Arabidopsis thaliana CYP81D11 Cytochrome P450 81D11

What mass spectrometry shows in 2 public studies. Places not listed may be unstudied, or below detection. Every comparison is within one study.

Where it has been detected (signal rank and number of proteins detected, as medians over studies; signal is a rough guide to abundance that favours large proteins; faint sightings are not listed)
seed [#5200 of 7800 (1 study)]

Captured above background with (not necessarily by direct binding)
CASP1-TurboID vs cytosolic TurboID — streptavidin pull-downs from roots of Arabidopsis thaliana seedlings fed biotin — quantified only in CASP1-TurboID (n=3)
CASP1-TurboID vs plasma membrane TurboID (SYP122) — streptavidin pull-downs from roots of Arabidopsis thaliana seedlings fed biotin — quantified only in CASP1-TurboID (n=3)